Staphylococcus aureus potA (Spermidine/putrescine import ATP-binding protein PotA)

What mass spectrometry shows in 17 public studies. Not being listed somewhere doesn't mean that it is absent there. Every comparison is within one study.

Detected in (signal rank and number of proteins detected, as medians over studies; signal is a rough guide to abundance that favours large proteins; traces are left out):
  cultured cells [rank 740 of 1500 (13 studies, middle half 640 to 940)]

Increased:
  S. aureus Newman cultured in TSB | crizotinib (0.5x MIC, 2 h) vs untreated | 1.6-fold (n=3)
  Staphylococcus aureus USA300 JE2 strains grown in Mueller-Hinton broth | monensin-resistant mutant 1 vs susceptible parent strain | 1.4-fold (n=2)
  Staphylococcus aureus JE2 (MRSA) cultures grown on agar | growth on bovine serum vs growth on BHI | 4.1-fold (n=5)

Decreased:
  Staphylococcus aureus NCTC8325 cultures in Mueller-Hinton broth | stationary phase vs exponential phase | 2.1-fold (n=4)
  Staphylococcus aureus strain BPH2819 cultured cells | pooled human serum (2 h) vs RPMI 1640 medium (2 h) | 2.6-fold (n=6)
  Staphylococcus aureus USA300 Lac (JE2) cells | 6 µM L15 (5 h) vs DMSO | 2-fold (n=4)
  cells of Staphylococcus aureus USA300 LAC grown in TSB | 6 h vs 3 h of growth | 1.5-fold (n=4)
  cells of Staphylococcus aureus USA300 LAC grown in TSB | 16 h vs 3 h of growth | 2.1-fold (n=4)
  Staphylococcus aureus USA300 JE2 cultures in BHI broth | cefazolin (16 µg/mL) vs untreated | 1.5-fold (n=3)
  Staphylococcus aureus JE2 (MRSA) cultures grown on agar | growth in milk vs growth on bovine serum | 2.7-fold (n=5)